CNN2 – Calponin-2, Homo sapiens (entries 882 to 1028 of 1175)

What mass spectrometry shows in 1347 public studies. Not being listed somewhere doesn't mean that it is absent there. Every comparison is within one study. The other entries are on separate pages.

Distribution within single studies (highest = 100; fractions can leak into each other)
* stromal vascular fraction 100, white adipose tissue 79, adipocytes 38
* RPE1 cells 100, U2OS cells 43, HCT116 cells 30, HEK293T cells 7
* SNU-387 cells 100, SNU-182 cells 76, Hep3B cells 74, Huh7 cells 72, down to PLC/PRF/5 cells 27
* LPS141 cells 100, NCI-H2030 cells 95, NCI-H1975 cells 73, SK-MEL-147 cells 54, down to BLM cells 12
* Panc 10.05 cells 100, HPAC cells 84, AsPC-1 cells 77, SW1990 cells 63, down to PANC-1 cells 25
* A549 cells 100, GAMG cells 83, Jurkat cells 53, RKO cells 28, down to LNCaP cells 1
* SNU-387 cells 100, SNU-182 cells 76, Hep3B cells 74, Huh7 cells 73, down to PLC/PRF/5 cells 27
* NCI-H23 cells culture medium 100, NCI-H1975 cells culture medium 45, NCI-H1437 cells culture medium 21
* NLF cells 100, SH-SY5Y cells 67, NBL-S cells 43
* GIN31 cells 100, astrocytes 97, GIN8 cells 39, GIN28 cells 36
* astrocytes membranes 100, GIN31 cells membranes 79, GIN8 cells membranes 43, GIN28 cells membranes 36
* pancreatic stellate cells 100, PANC-1 and stellate cell co-culture 38, PANC-1 cells 31
* pancreatic stellate cells 100, PANC-1 and stellate cell co-culture 43, PANC-1 cells 26
* KURAMOCHI cells 100, SK-OV-3 cells 64, NIH:OVCAR-3 cells 56, IGROV1 cells 49, down to ES-2 cells 17
* fractions of neural stem cells: cytosol 100, whole 97, nucleus 38
* fractions of HEK293T cells: whole 100, microsomes 56, REEP5-positive ER membrane vesicles 50
* fractions of aorta: whole extract 100, anion exchange early peak 44, anion exchange late peak 33
* fractions of aorta: whole extract 100, heparin cation exchange peak 32, anion exchange late peak 8

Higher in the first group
* SARS-CoV-2 infection (24 h) vs mock, in human A549-ACE2 cells: 1.5-fold (n=4)
* doxycycline-induced EWSR1-FLI1 knockdown vs untreated, in human A673 Ewing sarcoma cells with doxycycline-inducible EWSR1-FLI1 shRNA: 2.5-fold (n=3)
* TGF-β1 (2 ng/ml, days 7-13) vs untreated, both at day 13, in primary human alveolar type 2 epithelial cells cultured in decellularized human lung slices (newly synthesized proteins): 2.2-fold (n=4)
* Crohn's disease affected area vs control, in ascending colon biopsies from pediatric patients: 1.9-fold (n=32)
* ulcerative colitis affected area vs control, in ascending colon biopsies from pediatric patients: 2.1-fold (n=30)
* osteogenic induction for 14 days vs growth medium (day 0), mock control cells, in human ASC/TERT1 adipose-derived mesenchymal stem cells carrying an empty vector: 1.9-fold (n=3)
* osteogenic induction for 14 days vs growth medium (day 0), control shRNA cells, in human ASC/TERT1 adipose-derived mesenchymal stem cells carrying a control shRNA vector: 2.2-fold (n=3)
* activated platelet-rich plasma vs platelet-poor plasma, in blood plasma fractions of elderly patients after depletion of abundant proteins: 10-fold (n=32)
* COVID-19 patients vs healthy controls, in high-abundance-protein-depleted serum from adult humans: 1.4-fold (n=7)
* triple-negative breast tumor vs matched adjacent non-tumor tissue, in surgically resected breast tissue from patients with triple-negative breast cancer: 2.5-fold (n=9)
* SARS-CoV-2 infection (24 h) vs mock, in human Calu-3 cells: 1.5-fold (n=3)
* TWS119 (7 µmol/L) vs DMSO, in chronically stimulated human primary CD8+ T cells expanded in culture: 2.2-fold (n=3)
* subarachnoid hemorrhage vs control, in cerebrospinal fluid from human patients: 2.7-fold (n=4)
* primary colorectal cancer tumour vs normal colon tissue, in formalin-fixed paraffin-embedded tissue from colorectal cancer patients: 2.2-fold (n=16)
* primary colorectal carcinoma vs normal adjacent mucosa, in colon tissue of patients with metastatic colorectal cancer: 3.5-fold (n=4)
* colorectal cancer tumor vs adjacent normal tissue, in colon tissue from colorectal cancer patients: 1.8-fold (n=45)
* inflamed Crohn's disease vs non-IBD control, in colon mucosa from surgical resections of humans: 1.7-fold (n=8)
* colorectal cancer vs adenoma, in colorectal carcinoma tissue vs colorectal adenoma tissue: 1.7-fold (n=30)
* colorectal adenocarcinoma vs matched benign colonic mucosa, in colorectal adenocarcinoma tissue of colorectal cancer patients vs colonic mucosa of colorectal cancer patients: 3-fold (n=15)
* active eosinophilic esophagitis vs controls without active disease, in esophageal biopsies from people: 1.9-fold (n=15)
* doxycycline-induced EWSR1-FLI1 knockdown vs untreated, in human EW-7 Ewing sarcoma cells with doxycycline-inducible EWSR1-FLI1 shRNA: 1.6-fold (n=3)
* neoplastic parenchyma vs histologically healthy acinar parenchyma, in microdissected parenchymal regions of pancreas from pancreatic ductal adenocarcinoma patients: 2.9-fold (n=9)
* YRDC knockdown vs control knockdown, both in high threonine medium, in human GSC456 glioblastoma stem cells: 1.3-fold (n=4)
* TGFB1 (10 ng/mL, 48 h) vs untreated, in human HCCLM3 hepatocellular carcinoma cells: 1.7-fold (n=3)
* BRG1 knockout after 8 months vs early time point, in human HCT116 colorectal cancer cells: 1.3-fold (n=2)
* COX6B1 knockout vs wild type, in human HEK293 cells: 2.2-fold (n=3)
* ATP5F1B knockout vs wild type, in human HEK293 cells: 3.8-fold (n=3)
* SDHA knockout vs control, in human HEK293 cells: 3.6-fold (n=3)
* MLN4924 (2 µM, 24 h) vs DMSO, in human HEK293T cells: 2.1-fold (n=3)
* chronic heat stress 39 °C for 4 days vs 37 °C, Hsp90α knockout, in human HEK293T cells: 1.7-fold (n=3)
* chronic heat stress 39 °C for 4 days vs 37 °C, Hsp90β knockout, in human HEK293T cells: 1.6-fold (n=3)
* 15 µM BI8626 (24 h) vs DMSO vehicle, in human HEK293T cells: 3.6-fold (n=4)
* MLN4924 vs DMSO in complete medium, in human HEK293T cells: 1.9-fold (n=4)
* MLN4924 vs DMSO in cysteine-free medium, in human HEK293T cells: 1.9-fold (n=4)
* HNF4A DNA-binding domain deletion vs wild type, at day 9, in hepatic progenitor cells (day 9 of differentiation) derived from human embryonic stem cells: 1.5-fold (n=4)
* ionizing radiation-induced senescence vs proliferating cells, in human hTERT RPE-1 retinal pigment epithelial cells: 2.7-fold (n=4)
* penta ER-phagy receptor knockout vs wild type, in human H9 embryonic stem cell-derived induced neurons at day 20 of differentiation: 1.4-fold (n=4)
* pro-fibrotic conditions (no bFGF, higher seeding density) vs control (bFGF), in decellularized extracellular matrix deposited by iPSC-derived cardiac fibroblasts: 1.9-fold (n=3)
* iPSC-derived endothelial cells (day 21) vs undifferentiated iPSCs, in human iPSC-derived endothelial cells vs human induced pluripotent stem cells: 2.3-fold (n=3)
* passage 0 vs day 17 of differentiation, in human induced pluripotent stem cells differentiated into keratinocytes in culture: 1.8-fold (n=5)
* day 7 of differentiation vs day 0 iPSCs, in human Ff-I01 iPSCs differentiated into hepatocyte-like cells in 2D culture: 1.7-fold (n=3)
* chronic BRAF-inhibitor resistant vs parental, both DMSO-treated, in human K029A melanoma cells: 2.1-fold (n=3)
* pitavastatin plus GGPP vs pitavastatin alone, in BRAF-inhibitor resistant cells, in human K029A melanoma cells: 1.4-fold (n=3)
* day 34 vs day 22 of differentiation, in kidney organoids differentiated from human induced pluripotent stem cells: 1.9-fold (n=3)
* TGF-β1 (96 h) vs untreated, in culture medium of human kidney PDGFRβ+ mesenchymal cells: 1.3-fold (n=3)
* lymphocyte-rich hepatocellular carcinoma vs adjacent normal tissue, in formalin-fixed paraffin-embedded liver tissue from patients with hepatocellular carcinoma: 1.8-fold (n=13)
* 10 nM R1881 vs ethanol vehicle, in human LNCaP cells grown in charcoal-stripped serum medium: 2.4-fold (n=3)
* TGF-β1 (10 days) vs untreated, in human MCF10A cells: 1.6-fold (n=2)
* FGF2 (24 h) vs control, in human MCF-7 breast cancer cells: 1.6-fold (n=3)
* long-term estrogen-deprived (LTED) vs parental, both serum-starved and unstimulated, in human MCF7 breast cancer cells: 2.5-fold (n=3)
* tamoxifen-resistant (TAMR) vs parental, both serum-starved and unstimulated, in human MCF7 breast cancer cells: 1.6-fold (n=3)
* long-term estrogen-deprived (LTED) cells in their own estrogen-free medium vs parental cells in normal medium, in human MCF7 breast cancer cells: 1.9-fold (n=3)
* long-term estrogen deprivation vs parental regular medium, in human MCF7 breast cancer cells: 2.3-fold (n=3)
* palbociclib (7 days) vs DMSO, in serum-containing medium, in human MDA-MB-231 breast cancer cells: 1.4-fold (n=2)
* palbociclib (7 days) vs DMSO, serum-free medium for the last 24 h, in human MDA-MB-231 breast cancer cells: 1.6-fold (n=3)
* palbociclib (7 days) vs DMSO, in serum-free culture medium of human MDA-MB-231 breast cancer cells: 1.8-fold (n=3)
* MDA-MB-231 triple-negative breast cancer cells vs non-tumorigenic MCF-10A cells, in human MDA-MB-231 breast cancer cells vs human MCF-10A breast epithelial cells: 1.6-fold (n=9)
* doxycycline-induced EWSR1-FLI1 knockdown vs untreated, in human MHH-ES-1 Ewing sarcoma cells with doxycycline-inducible EWSR1-FLI1 shRNA: 1.5-fold (n=3)
* PAR2 agonist AC 264613 (100 µM, 3 h) vs untreated, in neutrophil extracellular traps released by human blood neutrophils: 3-fold (n=3)
* acinar cell carcinoma vs normal, in formalin-fixed paraffin-embedded pancreas tissue from people: 2-fold (n=9)
* pancreatic ductal adenocarcinoma vs normal, in formalin-fixed paraffin-embedded pancreas tissue from people: 6.4-fold (n=9)
* 48 h after enzymatic dissociation vs undissociated monolayer, in human induced pluripotent stem cell-derived retinal pigment epithelium monolayers: 1.5-fold (n=3)
* CTCF degradation by IAA (48 h) vs untreated, in human SEM B-cell acute lymphoblastic leukemia cells carrying an auxin-inducible degron on CTCF: 1.3-fold (n=3)
* retinoic acid in 10% FBS for 6 days vs undifferentiated, in human SH-SY5Y neuroblastoma cells: 2-fold (n=3)
* retinoic acid in 3% FBS for 6 days vs undifferentiated, in human SH-SY5Y neuroblastoma cells: 1.8-fold (n=3)
* 7 days after wounding vs 1 day after wounding, in full-thickness skin biopsies from leg wounds of healthy older adults: 1.4-fold (n=14)
* 500 nM decitabine vs untreated, in human SKOV3-IP1 ovarian cancer cells: 1.5-fold (n=3)
* periprosthetic joint infection vs non-infectious arthroplasty failure, in sonicate fluid from arthroplasty components removed at revision surgery from people: 2.7-fold (n=24)
* BAP1 overexpression vs control, after syncytiotrophoblast differentiation, in syncytiotrophoblasts differentiated in culture from human trophoblast stem cells: 2.7-fold (n=3)
* doxycycline-induced EWSR1-FLI1 knockdown vs untreated, in human TC-32 Ewing sarcoma cells with doxycycline-inducible EWSR1-FLI1 shRNA: 1.6-fold (n=3)
* 1 nM R1881 for 28 h vs DMSO, in human VCaP prostate cancer cells after 2 days in hormone-deprived medium: 1.6-fold (n=3)
* reconditioning with whole blood vs decellularized, in tissue-engineered human veins: 3.9-fold (n=15)

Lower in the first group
* 22Rv1 prostate cancer cells vs benign RWPE-1 cells, both in MEM, in human 22Rv1 prostate cancer cells vs human RWPE-1 benign prostate epithelial cells: 3.1-fold (n=3)
* dBET6-resistant vs parental, in human A1847 ovarian cancer cells: 6.4-fold (n=4)
* adrenocortical tumour vs normal adrenal tissue, in adrenal gland tissue from children: 3.9-fold (n=32)
* SARS-CoV-2 infection vs mock, in primary human brain astrocytes cultured from healthy cortical tissue: 1.4-fold (n=3)
* HIV-1 and SARS-CoV-2 co-infection vs mock, in primary human brain astrocytes cultured from healthy cortical tissue: 1.7-fold (n=3)
* EBV infection (2 days) vs uninfected, in primary B cells isolated from human peripheral blood and cultured: 1.6-fold (n=3)
* EBV infection (4 days) vs uninfected, in primary B cells isolated from human peripheral blood and cultured: 1.6-fold (n=3)
* EBV infection (7 days) vs uninfected, in primary B cells isolated from human peripheral blood and cultured: 1.6-fold (n=3)
* EBV infection (14 days) vs uninfected, in primary B cells isolated from human peripheral blood and cultured: 1.8-fold (n=3)
* EBV infection (28 days) vs uninfected, in primary B cells isolated from human peripheral blood and cultured: 2-fold (n=3)
* adipogenic differentiation (14 days) vs undifferentiated, in human bone marrow-derived mesenchymal stromal cells expanded in culture: 2.8-fold (n=5)
* ERRα shRNA knockdown vs control shRNA, in human Caki-1 clear cell renal carcinoma cells: 1.8-fold (n=3)
* INCB054329 vs vehicle in DSP-corrected organoids, in human pluripotent stem cell-derived cardiac organoids (DM-matured) with corrected DSP gene: 1.7-fold (n=4)
* day 25 vs day 0 of differentiation, in human cerebral organoids derived from stem cells: 2.4-fold (n=4)
* day 43 vs day 0 of differentiation, in human cerebral organoids derived from stem cells: 2.7-fold (n=4)
* day 70 vs day 0 of differentiation, in human cerebral organoids derived from stem cells: 2.4-fold (n=4)
* day 120 vs day 0 of differentiation, in human cerebral organoids derived from stem cells: 2.6-fold (n=4)
* neurons vs neural progenitor cells, in cortical neurons differentiated from human induced pluripotent stem cells vs neural progenitor cells differentiated from human induced pluripotent stem cells: 3.5-fold (n=6)
* cortical organoids (IDMA medium) vs undifferentiated iPSCs, in 10-week cortical organoids differentiated from human induced pluripotent stem cells vs human induced pluripotent stem cells (UCLiOO017-A-1 line): 2.8-fold (n=3)
* Plasmax vs DMEM culture medium, in human CRL-1620 brain cancer cells: 1.7-fold (n=3)
* conversion into adipocyte-like cells vs non-converted fibroblasts, in normal human dermal fibroblasts cultured in vitro: 1.9-fold (n=6)
* 14 days of differentiation (PBS) vs undifferentiated, in human neural stem cells differentiated in culture for 14 days vs human neural stem cells in culture: 2.9-fold (n=3)
* rosiglitazone vs solvent control, in adipocytes differentiated in culture from stromal vascular fraction cells of human subcutaneous adipose tissue: 1.8-fold (n=7)
* 5 µM FRB44 vs untreated, in patient-derived GNS166 glioma stem cells cultured as adherent neural stem cell cultures: 1.6-fold (n=4)
* 5 µM FRB56 vs untreated, in patient-derived GNS166 glioma stem cells cultured as adherent neural stem cell cultures: 1.7-fold (n=4)
* ATP5MG-tFT vs ILE-Deg-tFT expression, in human HEK293 Flp-In T-REx cells: 1.5-fold (n=4)
* chronic heat stress 39 °C for 1 day vs 37 °C, wild type, in human HEK293T cells: 1.6-fold (n=3)
* day 11 vs day 7 of culture, in human hematopoietic stem cells cultured ex vivo: 4.8-fold (n=4)
* day 12 of hepatogenic differentiation vs day 0 undifferentiated, in human induced pluripotent stem cells undergoing hepatogenic differentiation: 3.3-fold (n=4)
* day 12 of HC3X differentiation vs day 0 undifferentiated, in human induced pluripotent stem cells undergoing hepatogenic differentiation: 4.6-fold (n=4)
* day 20 of HC3X differentiation vs day 0 undifferentiated, in human induced pluripotent stem cells undergoing hepatogenic differentiation: 6.4-fold (n=4)
* simvastatin (25 µM, 48 h) vs vehicle control, in human HepG2 cells: 2.6-fold (n=3, technical repeats)
* HCMV infection (48 h) vs mock, in wild-type cells, in human HFF-1 foreskin fibroblasts: 1.8-fold (n=4)
* HCMV infection (72 h) vs mock, in wild-type cells, in human HFF-1 foreskin fibroblasts: 2.5-fold (n=4)
* HCMV infection (48 h) vs mock, in ZAP knockout cells, in human HFF-1 foreskin fibroblasts: 1.7-fold (n=4)
* HCMV infection (72 h) vs mock, in ZAP knockout cells, in human HFF-1 foreskin fibroblasts: 2.3-fold (n=4)
* Torin2 (24 h) vs DMSO, in human HMC3 microglial cells: 1.8-fold (n=3)
* RSL3 vs vehicle (DMSO), in human HT-1080 fibrosarcoma cells: 1.5-fold (n=3)
* MERS-CoV infection (24 h) vs mock, in human Huh7 hepatoma cells: 1.4-fold (n=3)
* Ngn2-induced neurons (18 days) vs hiPSCs, in human hiPSC-derived Ngn2-induced neurons vs human hiPSCs: 11-fold (n=2)
* differentiation time point 10 vs time point 1, in human iPSC-derived NGN2-induced glutamatergic neurons: 1.9-fold (n=2)
* day 2 vs day 0 of neuronal differentiation, in H9 human embryonic stem cells differentiating into induced neurons by NGN2 induction: 1.9-fold (n=2)
* day 4 vs day 0 of neuronal differentiation, in H9 human embryonic stem cells differentiating into induced neurons by NGN2 induction: 2.7-fold (n=2)
* day 6 vs day 0 of neuronal differentiation, in H9 human embryonic stem cells differentiating into induced neurons by NGN2 induction: 4.5-fold (n=2)
* day 8 vs day 0 of neuronal differentiation, in H9 human embryonic stem cells differentiating into induced neurons by NGN2 induction: 4.9-fold (n=2); this study has 2 more such comparisons
* 9 days of differentiation vs undifferentiated iPSCs, in human iPSC-derived NGN2-induced glial-free excitatory neurons (igNeurons) differentiated from iPSCs: 2-fold (n=3)
* day 40 neurons vs undifferentiated iPSCs, in human iPSC-derived NGN2-induced glial-free excitatory neurons (igNeurons) differentiated from iPSCs: 7.2-fold (n=3)
* day 7 of neuronal induction vs undifferentiated iPSCs, in human iPSC-derived cells carrying doxycycline-inducible NGN2, cultured feeder-free: 10-fold (n=3)
* day 14 of neuronal induction vs undifferentiated iPSCs, in human iPSC-derived cells carrying doxycycline-inducible NGN2, cultured feeder-free: 11-fold (n=3)
* aneurysm tissue without thrombus vs control aorta, in infrarenal abdominal aorta tissue from human adults: 2.6-fold (n=5)
* day 60 vs day 5 of maturation, wild type, in human iPSC-derived cardiomyocytes: 2.8-fold (n=3)
* day 3 of neuronal differentiation vs undifferentiated iPSCs, in human KOLF2.1J iPSCs differentiated into neurons in culture: 4.2-fold (n=5)
* day 7 of neuronal differentiation vs undifferentiated iPSCs, in human KOLF2.1J iPSCs differentiated into neurons in culture: 5.3-fold (n=5)
* day 10 of neuronal differentiation vs undifferentiated iPSCs, in human KOLF2.1J iPSCs differentiated into neurons in culture: 5.5-fold (n=5)
* day 14 of neuronal differentiation vs undifferentiated iPSCs, in human KOLF2.1J iPSCs differentiated into neurons in culture: 8.6-fold (n=5); this study has 2 more such comparisons
* day 3 vs day 0 of doxycycline-induced NGN3 differentiation, in human NGN3-inducible iPSC-derived neurons (NGN3m line) differentiated in culture: 4.4-fold (n=3)
* day 5 vs day 0 of doxycycline-induced NGN3 differentiation, in human NGN3-inducible iPSC-derived neurons (NGN3m line) differentiated in culture: 13-fold (n=3)